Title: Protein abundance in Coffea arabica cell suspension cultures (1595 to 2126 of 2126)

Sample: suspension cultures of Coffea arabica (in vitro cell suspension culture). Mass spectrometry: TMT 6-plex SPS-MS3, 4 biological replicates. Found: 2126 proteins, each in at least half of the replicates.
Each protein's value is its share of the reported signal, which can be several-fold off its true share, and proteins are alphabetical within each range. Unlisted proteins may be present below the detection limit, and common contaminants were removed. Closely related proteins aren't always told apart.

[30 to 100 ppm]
Id	Protein name	Matched species
AGD2	Probable LL-diaminopimelate aminotransferase, chloroplastic	Oryza sativa
CDO96859		
CDO96913	GDSL esterase/lipase At1g29670	
CDO96920	E3 ubiquitin-protein ligase UPL3	
CDO96937	Translocase of chloroplast 108, chloroplastic	
CDO96947		
CDO97020	Bifunctional phosphatase IMPL2, chloroplastic	
CDO97030		
CDO97039	Universal stress protein A-like protein	
CDO97165	NADPH-dependent alkenal/one oxidoreductase, chloroplastic	
CDO97209	DNA-directed RNA polymerases II, IV and V subunit 3	
CDO97229	Basic secretory protease	
CDO97302		
CDO97383	Fructose-1,6-bisphosphatase, chloroplastic	
CDO97425	Peroxisomal (S)-2-hydroxy-acid oxidase GLO3	
CDO97451		
CDO97476	Aminotransferase ALD1, chloroplastic	
CDO97532		
CDO97538		
CDO97643	Pentatricopeptide repeat-containing protein At1g10270	
CDO97733	Pyrophosphate-energized membrane proton pump 2	
CDO97756	Glutamyl-tRNA reductase-binding protein, chloroplastic	
CDO97759		
CDO97830		
CDO97900	Glyoxylate/succinic semialdehyde reductase 2, chloroplastic	
CDO97910		
CDO97936	Ubiquitin carboxyl-terminal hydrolase 6	
CDO97946	eIF-2-alpha kinase GCN2	
CDO97958		
CDO98023	30S ribosomal protein S17, chloroplastic	
CDO98067	MAR-binding filament-like protein 1-1	
CDO98072	Nuclear pore complex protein NUP50A	
CDO98082	Protein CDI	
CDO98083	D-glycerate 3-kinase, chloroplastic	
CDO98117	Monothiol glutaredoxin-S15, mitochondrial	
CDO98119	Biotin carboxyl carrier protein of acetyl-CoA carboxylase 1, chloroplastic	
CDO98167	Chaperone protein dnaJ A7A, chloroplastic	
CDO98174	Protein AUXIN RESPONSE 4	
CDO98200	Acetylornithine aminotransferase, mitochondrial	
CDO98268	Ribulose bisphosphate carboxylase/oxygenase activase, chloroplastic	
CDO98281	Glutamyl-tRNA(Gln) amidotransferase subunit A, chloroplastic/mitochondrial	
CDO98309		
CDO98378	Beta-glucosidase 44	
CDO98407	L-Ala-D/L-amino acid epimerase	
CDO98516		
CDO98534		
CDO98550		
CDO98551	Subtilisin-like protease SBT2.6	
CDO98630	Protein REDOX 2	
CDO98788	Beta-D-xylosidase 1	
CDO98800	Importin subunit alpha-1a	
CDO98829	Multiple organellar RNA editing factor 5, chloroplastic/mitochondrial	
CDO99125		
CDO99239	Probable voltage-gated potassium channel subunit beta	
CDO99406	Probable voltage-gated potassium channel subunit beta	
CDO99512	Dormancy-associated protein homolog 1	
CDO99520	30S ribosomal protein S5, chloroplastic	
CDO99587		
CDO99616	Endonuclease 4	
CDO99642	Vesicle-associated protein 4-2	
CDO99721	Homeobox-leucine zipper protein ROC7	
CDO99750		
CDO99818	Probable small nuclear ribonucleoprotein F	
CDO99841	Dihydrolipoyllysine-residue acetyltransferase component 1 of pyruvate dehydrogenase complex, mitochondrial	
CDO99931	Exocyst complex component EXO70A1	
CDO99951		
CDO99998	Serine/threonine protein phosphatase 2A regulatory subunit B''beta	
CDP00020		
CDP00214		
CDP00289	Hypersensitive-induced response protein 1	
CDP00290		
CDP00491		
CDP00553		
CDP00574		
CDP00624	50S ribosomal protein L15, chloroplastic	
CDP00743		
CDP00808	Protein ARABIDILLO 1	
CDP00815	Pectinesterase 2	
CDP00857		
CDP00974	Tubulin alpha chain	
CDP01025	Patellin-6	
CDP01135	Ras-related protein Rab7	
CDP01149	Uncharacterized oxidoreductase At4g09670	
CDP01191		
CDP01240	Cytochrome P450 81Q32	
CDP01307	Polyadenylate-binding protein 2	
CDP01316	Subtilisin-like protease SBT3	
CDP01354	Protein TIC 22, chloroplastic	
CDP01356		
CDP01414	L-ascorbate oxidase	
CDP01431	Epidermis-specific secreted glycoprotein EP1	
CDP01465		
CDP01487	Haloacid dehalogenase-like hydrolase domain-containing protein At4g39970	
CDP01496		
CDP01500	Peroxidase 17	
CDP01641	15.7 kDa heat shock protein, peroxisomal	
CDP01668	Probable LRR receptor-like serine/threonine-protein kinase At1g56130	
CDP01682		
CDP01760	Eukaryotic translation initiation factor 6-1	
CDP01774		
CDP01780		
CDP01838	Phospholipase D delta	
CDP01900	Naringenin,2-oxoglutarate 3-dioxygenase	
CDP01916		
CDP01996	Soluble inorganic pyrophosphatase 4	
CDP02098	Monodehydroascorbate reductase 4, peroxisomal	
CDP02115	GDSL esterase/lipase At5g14450	
CDP02169	Protein transport protein SEC13 homolog B	
CDP02191		
CDP02226	Protease Do-like 8, chloroplastic	
CDP02299	BAG family molecular chaperone regulator 8, chloroplastic	
CDP02315	Glycine-rich RNA-binding protein 3, mitochondrial	
CDP02324		
CDP02347	Auxin transport protein BIG	
CDP02479		
CDP02496		
CDP02510	PI-PLC X domain-containing protein At5g67130	
CDP02516		
CDP02620	RuvB-like protein 1	
CDP02680		
CDP02722	ATP-dependent Clp protease proteolytic subunit 3, chloroplastic	
CDP02731		
CDP02809		
CDP02869	Vacuolar protein sorting-associated protein 53 A	
CDP02968	60S acidic ribosomal protein P1	
CDP02994	Peroxidase 16	
CDP03031		
CDP03092	12-oxophytodienoate reductase 3	
CDP03161	WD-40 repeat-containing protein MSI4	
CDP03284		
CDP03301	Bark storage protein A	
CDP03407		
CDP03488	Flowering time control protein FPA	
CDP03552	Protease Do-like 2, chloroplastic	
CDP03706		
CDP03793		
CDP03835	Methylthioribose kinase	
CDP03936	40S ribosomal protein S8-1	
CDP04010	Mitochondrial import receptor subunit TOM40-1	
CDP04012		
CDP04073	Alanine--glyoxylate aminotransferase 2 homolog 3, mitochondrial	
CDP04106	Ycf3-interacting protein 1, chloroplastic	
CDP04162		
CDP04188		
CDP04225	Flavin mononucleotide hydrolase 1, chloroplatic	
CDP04248		
CDP04321		
CDP04386		
CDP04582		
CDP04674		
CDP04908	Protein BOLA4, chloroplastic/mitochondrial	
CDP04919		
CDP04950		
CDP04965		
CDP05040	Protein phosphatase 2C 57	
CDP05080	Spermine synthase	
CDP05125	Anthocyanidin 5,3-O-glucosyltransferase	
CDP05164	BAHD acyltransferase DCR	
CDP05165	Sec-independent protein translocase protein TATB, chloroplastic	
CDP05278	Alpha-L-fucosidase 1	
CDP05292		
CDP05319		
CDP05378	ATP-dependent 6-phosphofructokinase 3	
CDP05406	Probable manganese-transporting ATPase PDR2	
CDP05727		
CDP05766		
CDP05778	Tryptophan synthase beta chain 2, chloroplastic	
CDP05786	Electron transfer flavoprotein subunit alpha, mitochondrial	
CDP05787	Protein disulfide isomerase-like 5-4	
CDP05814		
CDP05879	Beta-glucosidase 18	
CDP05940	Probable protein phosphatase 2C 39	
CDP05950		
CDP06008	EP1-like glycoprotein 2	
CDP06067	Ribokinase	
CDP06093	Polyphenol oxidase I, chloroplastic	
CDP06122	Translation initiation factor IF-2, chloroplastic	
CDP06150	3-hydroxyisobutyryl-CoA hydrolase-like protein 5	
CDP06248	Cytochrome P450 98A3	
CDP06255	Dihydroorotase, mitochondrial	
CDP06301		
CDP06403		
CDP06424		
CDP06465	Bifunctional monothiol glutaredoxin-S16, chloroplastic	
CDP06507		
CDP06521	Acetyl-coenzyme A carboxylase carboxyl transferase subunit alpha, chloroplastic	
CDP06545	17.5 kDa class I heat shock protein	
CDP06599	ATP-dependent zinc metalloprotease FTSH 8, mitochondrial	
CDP06637	Short-chain dehydrogenase TIC 32 B, chloroplastic	
CDP06641	Actin-depolymerizing factor 1	
CDP06647	Probable histone H2A.1	
CDP06784		
CDP06806	UDP-glucuronic acid decarboxylase 4	
CDP06849	Beta-xylosidase/alpha-L-arabinofuranosidase 2	
CDP06876	Bifunctional nitrilase/nitrile hydratase NIT4A	
CDP06976	2-carboxy-D-arabinitol-1-phosphatase	
CDP07044	Serine carboxypeptidase-like 48	
CDP07058	UDP-glycosyltransferase 86A1	
CDP07125	Probable pyridoxal 5'-phosphate synthase subunit PDX2	
CDP07181		
CDP07201	Nudix hydrolase 3	
CDP07209	Arabinosyltransferase XEG113	
CDP07266		
CDP07334	Glutathione S-transferase PARB	
CDP07338		
CDP07350	Probable nucleoredoxin 1-2	
CDP07414	5'-3' exoribonuclease 3	
CDP07415	ATP sulfurylase 2	
CDP07451	V-type proton ATPase subunit a3	
CDP07456	Purple acid phosphatase	
CDP07496	Eugenol synthase 1	
CDP07530		
CDP07531	Protein ESSENTIAL FOR POTEXVIRUS ACCUMULATION 1	
CDP07760	Thylakoid lumenal 19 kDa protein, chloroplastic	
CDP07782		
CDP07840		
CDP07882	Premnaspirodiene oxygenase	
CDP07977	Protein transport protein Sec24-like CEF	
CDP08056	Mitogen-activated protein kinase 1	
CDP08196		
CDP08231	Vacuolar-processing enzyme	
CDP08271	ATP-dependent zinc metalloprotease FTSH 4, mitochondrial	
CDP08299		
CDP08357		
CDP08400		
CDP08440		
CDP08529	PITH domain-containing protein At3g04780	
CDP08640		
CDP08730		
CDP08757		
CDP08770		
CDP08794	L-3-cyanoalanine synthase 1, mitochondrial	
CDP08838	Remorin	
CDP08932	Tetraspanin-3	
CDP08938	V-type proton ATPase subunit a1	
CDP09009		
CDP09013	Actin-depolymerizing factor 2	
CDP09026	UDP-glucuronic acid decarboxylase 6	
CDP09059		
CDP09097	Protein TOC75-3, chloroplastic	
CDP09144	Alpha-glucan phosphorylase, H isozyme	
CDP09195		
CDP09219	6-phosphofructo-2-kinase/fructose-2,6-bisphosphatase	
CDP09239	Glucan endo-1,3-beta-glucosidase 9	
CDP09405	Heterogeneous nuclear ribonucleoprotein Q	
CDP09412	40S ribosomal protein S7	
CDP09418		
CDP09469	Nuclear pore complex protein NUP62	
CDP09510		
CDP09574	DNA gyrase subunit B, chloroplastic/mitochondrial	
CDP09748	Probable glutathione peroxidase 8	
CDP09830		
CDP10110	FT-interacting protein 3	
CDP10191		
CDP10197		
CDP10285	Probable aldo-keto reductase 2	
CDP10379	NADH--cytochrome b5 reductase 1	
CDP10471	Phosphoenolpyruvate phosphatase	
CDP10562	Sucrose-phosphatase 1	
CDP10586	33 kDa ribonucleoprotein, chloroplastic	
CDP10787	Monocopper oxidase-like protein SKS1	
CDP10861	Eukaryotic translation initiation factor 3 subunit B	
CDP10883	Stearoyl-[acyl-carrier-protein] 9-desaturase, chloroplastic	
CDP10945	Proteasome subunit beta type-3-A	
CDP10971		
CDP11000	DEAD-box ATP-dependent RNA helicase 21	
CDP11164	Beta-galactosidase 9	
CDP11179	Glycine-rich RNA-binding protein 2, mitochondrial	
CDP11239		
CDP11274		
CDP11389		
CDP11412	Abscisic stress-ripening protein 2	
CDP11468	Transport inhibitor response 1-like protein	
CDP11479		
CDP11493	Aspartyl protease AED3	
CDP11540		
CDP11543		
CDP11707	Phosphomevalonate kinase, peroxisomal	
CDP11816	Peroxisome biogenesis protein 22	
CDP11872		
CDP11901	Dirigent protein 23	
CDP11954	Eukaryotic translation initiation factor 3 subunit I	
CDP12067	Heat shock protein 83	
CDP12126	Protein STABILIZED1	
CDP12145	Probable polygalacturonase	
CDP12495	DExH-box ATP-dependent RNA helicase DExH10	
CDP12556	Protein BOLA2	
CDP12590	Berberine bridge enzyme-like 21	
CDP12591	Berberine bridge enzyme-like 21	
CDP12845	Nucleolin 1	
CDP12922	Protein ACTIVITY OF BC1 COMPLEX KINASE 8, chloroplastic	
CDP13052	ABC transporter B family member 2	
CDP13169	Protein EARLY-RESPONSIVE TO DEHYDRATION 7, chloroplastic	
CDP13257		
CDP13285	Small heat shock protein, chloroplastic	
CDP13468		
CDP13499	Probable sugar phosphate/phosphate translocator At2g25520	
CDP13525		
CDP13649	Probable calcium-binding protein CML21	
CDP13691	ER membrane protein complex subunit 8/9 homolog	
CDP13722		
CDP13781		
CDP13870	Cytochrome P450 714A1	
CDP13908		
CDP13918	Alpha-galactosidase 3	
CDP13940	Ribosome biogenesis protein NOP53	
CDP14020	Phosphoinositide phospholipase C 2	
CDP14060	Probable signal peptidase complex subunit 2	
CDP14122	Thioredoxin reductase NTRC	
CDP14142	Nuclear pore complex protein NUP93A	
CDP14143		
CDP14218		
CDP14299	Tubulin alpha-5 chain	
CDP14314		
CDP14340	Histone-lysine N-methyltransferase, H3 lysine-9 specific SUVH1	
CDP14353		
CDP14430		
CDP14484	Damage-control phosphatase At2g17340	
CDP14521		
CDP14544		
CDP14545	V-type proton ATPase subunit B2	
CDP14586		
CDP14587		
CDP14675	Isocitrate lyase	
CDP14965	Anamorsin homolog	
CDP15058		
CDP15072	CBBY-like protein	
CDP15126		
CDP15161	Pectin acetylesterase 2	
CDP15222	ABC transporter I family member 21	
CDP15236	Intermediate cleaving peptidase 55, mitochondrial	
CDP15310	Carotene epsilon-monooxygenase, chloroplastic	
CDP15408	Cell division protein FtsZ homolog 2-2, chloroplastic	
CDP15435	Signal recognition particle 54 kDa protein, chloroplastic	
CDP15567	Serine/threonine-protein phosphatase BSL3	
CDP15575		
CDP15690	Pectin acetylesterase 8	
CDP15749	Long chain acyl-CoA synthetase 8	
CDP15756		
CDP15782	RNA-binding KH domain-containing protein PEPPER	
CDP15888	Trans-resveratrol di-O-methyltransferase	
CDP15958	Ras-related protein Rab11D	
CDP16053	Uncharacterized oxidoreductase At1g06690, chloroplastic	
CDP16169	D-amino-acid transaminase, chloroplastic	
CDP16283		
CDP16334	Probable pre-mRNA-splicing factor ATP-dependent RNA helicase DEAH2	
CDP16439	Peroxidase 12	
CDP16674	Protoporphyrinogen oxidase, mitochondrial	
CDP16681	Uclacyanin 1	
CDP16699		
CDP16721	Glycerophosphodiester phosphodiesterase GDPD1, chloroplastic	
CDP16738		
CDP16759	Acetyl-coenzyme A synthetase, chloroplastic/glyoxysomal	
CDP16760		
CDP16812	Red chlorophyll catabolite reductase, chloroplastic	
CDP16858	Alanine--tRNA ligase	
CDP16945	Dirigent protein 2	
CDP17028	Pto-interacting protein 1	
CDP17053	Stachyose synthase	
CDP17099	Probable polygalacturonase	
CDP17205		
CDP17223	Protein TPR1	
CDP17361	Uncharacterized protein At5g01610	
CDP17774		
CDP17784	Brefeldin A-inhibited guanine nucleotide-exchange protein 2	
CDP17801		
CDP17842	Phytochrome-associated serine/threonine-protein phosphatase	
CDP17887	3-ketoacyl-CoA synthase 10	
CDP17960	Branched-chain-amino-acid aminotransferase-like protein 2	
CDP18044	Stress-related protein	
CDP18178	Phosphoribosylglycinamide formyltransferase, chloroplastic	
CDP18199	Allantoate deiminase 2	
CDP18241		
CDP18251		
CDP18584		
CDP18648	Probable galactinol--sucrose galactosyltransferase 2	
CDP18654		
CDP18666		
CDP18730	Serine/threonine-protein phosphatase 5	
CDP18758	Reticulon-like protein B8	
CDP18783	DNA mismatch repair protein MSH6	
CDP18888	Phenylacetaldehyde reductase	
CDP18960		
CDP19070	Protein unc-13 homolog	
CDP19082	Methionine aminopeptidase 2A	
CDP19125		
CDP19157	Vacuolar protein sorting-associated protein 20 homolog 2	
CDP19204	Magnesium-chelatase subunit ChlH, chloroplastic	
CDP19293		
CDP19302		
CDP19319	Polyadenylate-binding protein-interacting protein 8	
CDP19530	4-hydroxy-tetrahydrodipicolinate synthase, chloroplastic	
CDP19725	Dihydrolipoyllysine-residue acetyltransferase component 5 of pyruvate dehydrogenase complex, chloroplastic	
CDP19824		
CDP19849	Nucleolin 2	
CDP19989		
CDP20001	UDP-glycosyltransferase 75D1	
CDP20019	Tubulin-folding cofactor C	
CDP20020	Rhodanese-like domain-containing protein 9, chloroplastic	
CDP20109	Sorting nexin 1	
CDP20151	Cytosolic sulfotransferase 15	
CDP20247	Probable 2-oxoglutarate-dependent dioxygenase AOP1.2	
CDP20356	Probable aldo-keto reductase 4	
CDP20451	Cytochrome P450 71A4	
CDP20799		
CDP20867	SH3 domain-containing protein 2	
CDP20926		
CDP20928		
CDP21374		
CDP21610		
CDP21749		
CDP21820	Putative UDP-rhamnose:rhamnosyltransferase 1	
CDP21875		
CSA	Probable phospholipid hydroperoxide glutathione peroxidase	Citrus sinensis
GAPA1	Glyceraldehyde-3-phosphate dehydrogenase GAPA1, chloroplastic	Arabidopsis thaliana
GAPN	NADP-dependent glyceraldehyde-3-phosphate dehydrogenase	Pisum sativum
GOLS4	Galactinol synthase 4	Arabidopsis thaliana
GSA1	Glutamate-1-semialdehyde 2,1-aminomutase, chloroplastic	Glycine max
ndhJ	NAD(P)H-quinone oxidoreductase subunit J, chloroplastic	Coffea arabica
O24339	Catalase	Soldanella alpina
Os08g0327400	Enoyl-[acyl-carrier-protein] reductase [NADH] 1, chloroplastic	Oryza sativa
P05414	Glycolate oxidase	Spinacia oleracea
P08216	Malate synthase, glyoxysomal	Cucumis sativus
P80503	Dihydrolipoyl dehydrogenase	Solanum tuberosum
PPA-AT	Bifunctional aspartate aminotransferase and glutamate/aspartate-prephenate aminotransferase	Petunia hybrida
psbF	Cytochrome b559 subunit beta	Marchantia polymorpha
rpl2-B	Large ribosomal subunit protein uL2cy	Coffea arabica
RPS15A	Small ribosomal subunit protein uS8	Daucus carota
rps8	Small ribosomal subunit protein uS8c	Coffea arabica
SIR1	Sulfite reductase 1 [ferredoxin], chloroplastic	Nicotiana tabacum
TPIP1	Triosephosphate isomerase, cytosolic	Petunia hybrida
TUFB1	Elongation factor Tu, chloroplastic	Glycine max
UGE-1	UDP-glucose 4-epimerase 1	Oryza sativa

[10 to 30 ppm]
Id	Description	Matched species
CAFP	Cell division cycle protein 48 homolog	Capsicum annuum
CDO96746	Hexose carrier protein HEX6	
CDO96854	Protein HIGH CHLOROPHYLL FLUORESCENCE PHENOTYPE 173, chloroplastic	
CDO97277		
CDO97577	Ferredoxin, chloroplastic	
CDO97682		
CDO97773	15-cis-phytoene desaturase, chloroplastic/chromoplastic	
CDO97918		
CDO98229		
CDO98234	Protein LOW PSII ACCUMULATION 3, chloroplastic	
CDO98511	Inorganic pyrophosphatase TTM1	
CDO98606	Sucrose synthase 6	
CDO98662	Probable plastid-lipid-associated protein 8, chloroplastic	
CDP00215	IAA-amino acid hydrolase ILR1-like 2	
CDP00367		
CDP00396		
CDP00433	Probable inactive purple acid phosphatase 1	
CDP00559		
CDP00852		
CDP01317	Subtilisin-like protease SBT3	
CDP01521		
CDP02446	Molybdenum cofactor sulfurase	
CDP02833		
CDP04148	Sister chromatid cohesion 1 protein 4	
CDP04351	Aquaporin PIP2-1	
CDP04353	Caffeoylshikimate esterase	
CDP04412		
CDP04997	Small heat shock protein, chloroplastic	
CDP05775	Chloroplastic lipocalin	
CDP05870	Peptidyl-prolyl cis-trans isomerase CYP37, chloroplastic	
CDP05951		
CDP06380	Serine/threonine-protein kinase STN8, chloroplastic	
CDP06512		
CDP06825		
CDP06924		
CDP07184		
CDP07263	Protein PLASTID MOVEMENT IMPAIRED 1	
CDP07461		
CDP07515		
CDP07552	Chaperonin-like RbcX protein 2, chloroplastic	
CDP07879	Cytochrome P450 71D7	
CDP08007		
CDP08579		
CDP08704	Hydroquinone glucosyltransferase	
CDP09786	Thaumatin-like protein	
CDP10278		
CDP10790		
CDP10913	2-methylene-furan-3-one reductase	
CDP11459	Glutathione transferase GST 23	
CDP11726		
CDP11986	Probable protein phosphatase 2C 11	
CDP12659		
CDP13244	Alpha-galactosidase	
CDP13355		
CDP13575		
CDP13964		
CDP14328	Photosynthetic NDH subunit of subcomplex B 2, chloroplastic	
CDP14563		
CDP15242	Protein SUPPRESSOR OF QUENCHING 1, chloroplastic	
CDP15269	Pectinesterase 3	
CDP15620		
CDP16326	4-alpha-glucanotransferase DPE1, chloroplastic/amyloplastic	
CDP16744	Cytochrome b-c1 complex subunit Rieske, mitochondrial	
CDP16749		
CDP16793		
CDP17279	L-type lectin-domain containing receptor kinase IV.2	
CDP17768	Glutathione S-transferase zeta class	
CDP18054	Probable polyol transporter 6	
CDP18532		
CDP18853	Protein TIC 55, chloroplastic	
CDP19504	Aspartyl protease family protein At5g10770	
CDP19750		
CDP19907	Anthocyanidin reductase ((2S)-flavan-3-ol-forming)	
CDP20620	Probable linoleate 9S-lipoxygenase 5	
EGY3	Probable zinc metalloprotease EGY3, chloroplastic	Oryza sativa
FBA2	Fructose-bisphosphate aldolase 2, chloroplastic	Arabidopsis thaliana
FTSZ1	Cell division protein FtsZ homolog 1, chloroplastic	Arabidopsis thaliana
GAPC2	Glyceraldehyde-3-phosphate dehydrogenase 2, cytosolic	Zea mays
GRF11	14-3-3-like protein GF14 omicron	Arabidopsis thaliana
P12782	Phosphoglycerate kinase, chloroplastic	Triticum aestivum
P25795	Aldehyde dehydrogenase family 7 member A1	Pisum sativum
P31082	Stromal 70 kDa heat shock-related protein, chloroplastic	Cucurbita maxima
PAE1	Proteasome subunit alpha type-5	Glycine max
psaA	Photosystem I P700 chlorophyll a apoprotein A1	Liriodendron tulipifera
Q42806	Pyruvate kinase, cytosolic isozyme	Glycine max
rbcL	Ribulose bisphosphate carboxylase large chain	Piper cenocladum
rbcL	Ribulose bisphosphate carboxylase large chain	Lolium perenne
rbcL	Ribulose bisphosphate carboxylase large chain	Casuarina equisetifolia
rbcL	Ribulose bisphosphate carboxylase large chain	Carica papaya
REC2	Protein REDUCED CHLOROPLAST COVERAGE 2	Arabidopsis thaliana
SHM4	Serine hydroxymethyltransferase 4	Arabidopsis thaliana

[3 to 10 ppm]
Id	Description	Organism
CDP11417	Cellulose synthase A catalytic subunit 6	
CDP15399	Purple acid phosphatase 22	
CDP16585	Leucine aminopeptidase 2, chloroplastic	
CDP19418	Mitogen-activated protein kinase kinase kinase 5	
CDP19639	18.5 kDa class I heat shock protein	
GLN2	Glutamine synthetase, chloroplastic	Brassica napus
psbB	Photosystem II CP47 reaction center protein	Angiopteris evecta
SAMS2	S-adenosylmethionine synthase 2	Beta vulgaris